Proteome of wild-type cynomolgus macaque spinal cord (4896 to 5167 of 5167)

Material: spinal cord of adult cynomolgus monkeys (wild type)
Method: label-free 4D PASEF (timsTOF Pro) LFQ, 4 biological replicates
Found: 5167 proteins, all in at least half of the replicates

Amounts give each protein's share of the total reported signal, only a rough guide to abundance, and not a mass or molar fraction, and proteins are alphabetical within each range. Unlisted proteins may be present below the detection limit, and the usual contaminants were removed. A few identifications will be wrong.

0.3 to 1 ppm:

| gene | protein |
| --- | --- |
| A0A2K5TYM7 | Testis cDNA, clone: QtsA-14974, similar to human tetratricopeptide repeat domain 8 (TTC8), transcriptvariant 1 |
| A0A2K5W8W8 | Brain cDNA, clone: QccE-18166, similar to human neural proliferation, differentiation and control, 1(NPDC1) |
| A0A2K5WJG9 | SWI/SNF related, matrix associated, actin dependent regulator of chromatin, subfamily a, member 2 |
| A0A7N9CTH0 | Cytochrome b-c1 complex subunit Rieske, mitochondrial |
| A0A7N9IF66 | Anaphylatoxin-like domain-containing protein |
| ACTA1 | Actin alpha 1, skeletal muscle |
| ADAM9 | ADAM metallopeptidase domain 9 |
| ADGRA1 | Adhesion G protein-coupled receptor A1 |
| ADGRB2 | Adhesion G protein-coupled receptor B2 |
| AEBP1 | AE binding protein 1 |
| AKAP8L | A-kinase anchoring protein 8 like |
| AMDHD2 | N-acetylglucosamine-6-phosphate deacetylase |
| ANKLE2 | Ankyrin repeat and LEM domain containing 2 |
| ARHGAP32 | Rho GTPase activating protein 32 |
| ARID1A | AT-rich interaction domain 1A |
| ARNT2 | Aryl hydrocarbon receptor nuclear translocator 2 |
| ASPHD1 | Aspartate beta-hydroxylase domain containing 1 |
| AZGP1 | Alpha-2-glycoprotein 1, zinc-binding |
| BHMT | Betaine--homocysteine S-methyltransferase |
| BMERB1 | BMERB domain containing 1 |
| BSN | Bassoon presynaptic cytomatrix protein |
| C1orf43 | Chromosome 1 open reading frame 43 |
| CA8 | Carbonic anhydrase 8 |
| CACNA1E | Voltage-dependent R-type calcium channel subunit alpha |
| CACNB4 | Calcium voltage-gated channel auxiliary subunit beta 4 |
| CDC42EP1 | CDC42 effector protein 1 |
| CFH | Complement factor H |
| CGNL1 | Cingulin like 1 |
| CHM | Rab proteins geranylgeranyltransferase component A |
| CRHBP | Corticotropin-releasing factor-binding protein |
| DAGLB | sn-1-specific diacylglycerol lipase |
| DDC | Dopa decarboxylase |
| DIS3 | DIS3 homolog, exosome endoribonuclease and 3-5 exoribonuclease |
| DPYSL4 | Dihydropyrimidinase like 4 |
| EGM_00191 | Hexose-6-phosphate dehydrogenase/glucose 1-dehydrogenase |
| EGM_01354 | SH3 domain-containing protein |
| EGM_01875 | Potassium voltage-gated channel subfamily Q member 2 |
| EGM_03124 | Copine VIII |
| EGM_03892 | Transmembrane protein 132B |
| EGM_03909 | Peptidase metallopeptidase domain-containing protein |
| EGM_05045 | DUF4592 domain-containing protein |
| EGM_05379 | Superoxide dismutase copper chaperone |
| EGM_06079 | Transmembrane protein 126B |
| EGM_06196 | Glycosyl transferase CAP10 domain-containing protein |
| EGM_07168 | Periodontal ligament-associated protein 1 |
| EGM_07485 | ATP12-like protein |
| EGM_08356 | Translation initiation factor IF-3, mitochondrial |
| EGM_08823 | Ras-like protein expressed in neurons |
| EGM_09001 | WD repeat-containing protein 18 |
| EGM_09128 | Ig-like domain-containing protein |
| EGM_09269 | Transcription activator BRG1 |
| EGM_09893 | PNMA-like protein 1 |
| EGM_10012 | C2 domain-containing protein |
| EGM_10425 | non-specific serine/threonine protein kinase |
| EGM_11897 | RHD domain-containing protein |
| EGM_12104 | GDP-fucose protein O-fucosyltransferase 2 |
| EGM_12111 | Integrin beta |
| EGM_14067 | Solute carrier family 35 member F1 |
| EGM_14138 | Pre-mRNA-splicing regulator WTAP |
| EGM_14156 | Phosphodiesterase |
| EGM_14345 | ALL1-fused gene from chromosome 4p12 protein |
| EGM_14543 | G protein-regulated inducer of neurite outgrowth 3 |
| EGM_14959 | T2-cadherin |
| EGM_15163 | Ras GTPase-activating-like protein IQGAP2 |
| EGM_15461 | Monocyte differentiation antigen CD14 |
| EGM_15696 | Netrin receptor UNC5 |
| EGM_16277 | Aminopeptidase |
| EGM_16529 | HEAT repeat-containing protein 5A |
| EGM_16667 | N-acetyltransferase domain-containing protein |
| EGM_16910 | Serpin domain-containing protein |
| EGM_17040 | Disks large-associated protein 2 |
| EGM_17214 | Store-operated calcium entry-associated regulatory factor |
| EGM_17318 | Regulator of G-protein signaling 20 |
| EGM_17408 | Retinol dehydrogenase 10 |
| EGM_17442 | RRM domain-containing protein |
| EGM_17586 | SMB domain-containing protein |
| EGM_17605 | Protein FAM91A1 |
| EGM_17666 | Brain-specific angiogenesis inhibitor 1 |
| EGM_18411 | Mini-chromosome maintenance complex-binding protein |
| EGM_19369 | Mature T-cell proliferation 1 neighbor protein |
| EGM_21106 | IRF tryptophan pentad repeat domain-containing protein |
| EHBP1 | EH domain binding protein 1 |
| ERLIN1 | Erlin |
| F12 | Coagulation factor XII |
| FAM3C | FAM3 metabolism regulating signaling molecule C |
| FETUB | Fetuin B |
| G7PUA3 | Large ribosomal subunit protein bL27m |
| GOLGA7B | Golgin A7 family member B |
| GPC4 | Glypican 4 |
| GPC6 | Glypican 6 |
| GRAMD1B | GRAM domain containing 1B |
| GRIA1 | Glutamate receptor 1 |
| GRIN2A | Glutamate receptor |
| GRIN2B | Glutamate receptor |
| GRM1 | Glutamate receptor, metabotropic 1 |
| GRM2 | Glutamate metabotropic receptor 2 |
| HOPX | Homeodomain-only protein |
| ITGA2 | Integrin subunit alpha 2 |
| ITM2B | Integral membrane protein 2B |
| KCND3 | Potassium voltage-gated channel subfamily D member 3 |
| KCNK1 | Potassium channel subfamily K member |
| KIAA0753 | Membrane-associated phosphatidylinositol transfer protein 3 |
| KSR2 | non-specific serine/threonine protein kinase |
| KTI12 | KTI12 chromatin associated homolog |
| LRRC8D | Leucine rich repeat containing 8 VRAC subunit D |
| LSM14A | LSM14A mRNA processing body assembly factor |
| LSM14B | LSM family member 14B |
| Mafa-DRB | MHC class II antigen |
| MAPK9 | Stress-activated protein kinase JNK |
| MCAT | Malonyl-CoA-acyl carrier protein transacylase |
| MID1 | Tripartite motif-containing protein 5 |
| MINDY3 | Ubiquitin carboxyl-terminal hydrolase MINDY-3 |
| MROH1 | Maestro heat like repeat family member 1 |
| MROH7 | Maestro heat like repeat family member 7 |
| NAT10 | RNA cytidine acetyltransferase |
| NIBAN1 | Niban apoptosis regulator 1 |
| NUP107 | Nuclear pore complex protein |
| OLFML3 | Olfactomedin like 3 |
| PCDH10 | Protocadherin 10 |
| PDLIM1 | PDZ and LIM domain 1 |
| PLXDC1 | Plexin domain containing 1 |
| POLR2E | DNA-directed RNA polymerase II subunit E |
| POMK | Protein O-mannose kinase |
| POSTN | Periostin |
| PPIE | Peptidyl-prolyl cis-trans isomerase E |
| PPP1R13B | Protein phosphatase 1 regulatory subunit 13B |
| PPP1R8 | Protein phosphatase 1 regulatory subunit 8 |
| PRKN | Parkin RBR E3 ubiquitin protein ligase |
| PTER | Phosphotriesterase-related protein |
| PTP4A1 | Protein tyrosine phosphatase type IVA 1 |
| PTPN5 | protein-tyrosine-phosphatase |
| Q5ISN0 | Potassium channel voltage-gated KQT-like subfamily member 2 protein |
| RAB15 | RAB15, member RAS oncogene family |
| RINT1 | RAD50 interactor 1 |
| ROBO1 | Roundabout guidance receptor 1 |
| RPAP3 | RNA polymerase II associated protein 3 |
| RUSF1 | RUS family member 1 |
| SCGN | Secretagogin |
| SCN8A | Sodium channel protein |
| SERPINB5 | Serpin B5 |
| SH2D5 | SH2 domain containing 5 |
| SHANK2 | SH3 and multiple ankyrin repeat domains 2 |
| SLC39A6 | Solute carrier family 39 member 6 |
| SMARCB1 | SWI/SNF related, matrix associated, actin dependent regulator of chromatin, subfamily b, member 1 |
| SPP1 | Secreted phosphoprotein 1 |
| STRBP | Spermatid perinuclear RNA binding protein |
| STRIP1 | Striatin-interacting protein 1 |
| STX8 | Syntaxin 8 |
| SUGCT | Succinyl-CoA:glutarate-CoA transferase |
| SYBU | Syntabulin |
| TBC1D10A | TBC1 domain family member 10A |
| TBC1D7 | TBC1 domain family member 7 |
| TEX10 | Testis expressed 10 |
| TIA1 | TIA1 cytotoxic granule associated RNA binding protein |
| TLE1 | TLE family member 1, transcriptional corepressor |
| TMEM68 | Transmembrane protein 68 |
| TMTC3 | dolichyl-phosphate-mannose--protein mannosyltransferase |
| VAV2 | Vav guanine nucleotide exchange factor 2 |
| VEZT | Vezatin |
| VLDLR | Very low density lipoprotein receptor |
| XIAP | X-linked inhibitor of apoptosis |
| XPO6 | Exportin 6 |
| YLPM1 | YLP motif containing 1 |

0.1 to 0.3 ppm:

| gene | protein |
| --- | --- |
| A0A2K5TZA8 | Tenascin XB |
| A0A2K5UK15 | Serum amyloid A protein |
| A0A2K5V997 | Serpin domain-containing protein |
| A0A8J8XUL6 | Macaca fascicularis brain cDNA clone: QorA-14335, similar to human ribonuclease, RNase A family, 4 (RNASE4), transcriptvariant 2, mRNA, RefSeq: NM_002937.3 |
| ADH1B | Alcohol dehydrogenase 1B (class I), beta polypeptide |
| APAF1 | Apoptotic peptidase activating factor 1 |
| APOC1B/APOC1A | Apolipoprotein C-I, basic form |
| AZU1 | Azurocidin 1 |
| BBS1 | Bardet-Biedl syndrome 1 |
| BCKDK | Protein-serine/threonine kinase |
| BNIP3L | BCL2 interacting protein 3 like |
| BORCS5 | BLOC-1-related complex subunit 5 |
| CDH19 | Cadherin 19 |
| CEP43 | Centrosomal protein 43 |
| CHIT1 | chitinase |
| CNTN4 | Contactin 4 |
| CRYBA1 | Crystallin beta A1 |
| CTSG | Cathepsin G |
| DCC | DCC netrin 1 receptor |
| DCUN1D3 | DCN1-like protein |
| EGM_00303 | Cytidine deaminase |
| EGM_00891 | Netrin-G1 |
| EGM_02446 | TANGO2 |
| EGM_02627 | heme oxygenase (biliverdin-producing) |
| EGM_04118 | ITPR-interacting domain-containing protein |
| EGM_04740 | RNA helicase |
| EGM_06063 | BTB domain-containing protein |
| EGM_06489 | Lipocalin/cytosolic fatty-acid binding domain-containing protein |
| EGM_07697 | Integrin alpha-2 domain-containing protein |
| EGM_08351 | Wiskott-Aldrich syndrome protein family member |
| EGM_09414 | Trimeric intracellular cation channel type A |
| EGM_09982 | EF-hand domain-containing protein |
| EGM_10783 | Sodium channel protein |
| EGM_11333 | LRRNT domain-containing protein |
| EGM_13451 | Protein G4 |
| EGM_14214 | Janus kinase and microtubule-interacting protein C-terminal domain-containing protein |
| EGM_15107 | Serine/arginine-rich-splicing regulatory protein 86 |
| EGM_15637 | rRNA/tRNA 2-O-methyltransferase fibrillarin-like protein 1 |
| EGM_16159 | Transcriptional corepressor Sin3a |
| EGM_16721 | Nesprin-2 |
| EGM_17276 | IkappaB kinase |
| EGM_17541 | Brain and acute leukemia cytoplasmic protein |
| EGM_17546 | Regulating synaptic membrane exocytosis 2 |
| EGM_19001 | Alpha-galactosidase |
| EGM_20247 | Cat eye syndrome critical region protein 5 |
| EGM_20421 | Gamma-interferon-inducible protein IP-30 |
| EGM_20996 | RNA-binding protein 32 |
| EPHA5 | receptor protein-tyrosine kinase |
| FAM114A1 | Family with sequence similarity 114 member A1 |
| FAM81A | Family with sequence similarity 81 member A |
| FMNL3 | Formin like 3 |
| G7PAR3 | Splicing factor arginine/serine-rich protein 5 |
| GAA | Alpha glucosidase |
| GRIK2 | Glutamate receptor ionotropic, kainate 2 |
| HMG20A | High mobility group 20A |
| HRG | Histidine rich glycoprotein |
| ICAM1 | Intercellular adhesion molecule 1 |
| IFI44 | Interferon induced protein 44 |
| IGFBP5 | Insulin-like growth factor-binding protein 5 |
| IPCEF1 | Interaction protein for cytohesin exchange factors 1 |
| ITGB5 | Integrin beta |
| LGI4 | Leucine rich repeat LGI family member 4 |
| Mafa-A | MHC class I antigen |
| MIB2 | RING-type E3 ubiquitin transferase |
| MME | Membrane metalloendopeptidase |
| MMRN1 | Multimerin 1 |
| MOXD1 | Monooxygenase DBH like 1 |
| MYL3 | Myosin light chain 3 |
| MYOM1 | Myomesin 1 |
| NANP | N-acetylneuraminic acid phosphatase |
| OLFM2 | Olfactomedin 2 |
| OSCP1 | Organic solute carrier partner 1 |
| PODXL2 | Podocalyxin like 2 |
| PROS1 | Protein S |
| RAF1 | non-specific serine/threonine protein kinase |
| RFXAP | Regulatory factor X associated protein |
| RGS12 | Regulator of G protein signaling 12 |
| RNF20 | E3 ubiquitin protein ligase |
| RPRD1A | Regulation of nuclear pre-mRNA domain-containing protein |
| SENP8 | SUMO peptidase family member, NEDD8 specific |
| SLC6A2 | Transporter |
| STEAP3 | STEAP3 metalloreductase |
| TGFB1I1 | Transforming growth factor beta-1-induced transcript 1 protein |
| TMEM120B | Transmembrane protein 120B |
| TNNI3K | TNNI3 interacting kinase |
| TRIM22 | Tripartite motif-containing protein 5 |
| UBE2E2 | Ubiquitin conjugating enzyme E2 E2 |
| VCPKMT | Valosin containing protein lysine methyltransferase |
| VIRMA | Vir like m6A methyltransferase associated |
| WARS2 | tryptophan--tRNA ligase |
| YBX3 | Y-box binding protein 3 |
| YOD1 | Ubiquitin thioesterase OTU |
| ZBTB20 | Zinc finger and BTB domain containing 20 |
| ZMYND8 | Zinc finger MYND-type containing 8 |

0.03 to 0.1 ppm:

| id | description |
| --- | --- |
| A0A2K5U5U3 | Troponin T, slow skeletal muscle |
| ANGEL2 | Angel homolog 2 |
| ARPP21 | cAMP regulated phosphoprotein 21 |
| CD34 | CD34 molecule |
| DEPTOR | DEP domain containing MTOR interacting protein |
| EGM_11910 | Thioredoxin-like protein |
| EGM_16249 | A-kinase anchor protein 13 |
| MASP1 | MBL associated serine protease 1 |
| MASP2 | MBL associated serine protease 2 |
| NUP160 | Nucleoporin 160 |
| Q95JK9 | FERM domain-containing protein |
| TH | Tyrosine 3-monooxygenase |
| TRIM21 | RING-type E3 ubiquitin transferase |
| UACA | Uveal autoantigen with coiled-coil domains and ankyrin repeats |

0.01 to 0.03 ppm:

| symbol | protein name |
| --- | --- |
| EGM_00262 | ShKT domain-containing protein |